sspA – Small, acid-soluble spore protein A, Bacillus subtilis [P04831]

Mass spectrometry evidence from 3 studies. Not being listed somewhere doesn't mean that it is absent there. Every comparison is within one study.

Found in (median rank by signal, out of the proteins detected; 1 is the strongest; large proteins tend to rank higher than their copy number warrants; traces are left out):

- spores and germinating cells; rank 100 of 1500 (1 study)
- spores; rank 1200 of 1800 (1 study)

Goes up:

- pellicle biofilm of Bacillus subtilis NCIB 3610 | 32 h vs 8 h of biofilm growth | quantified only in 32 h (n=3)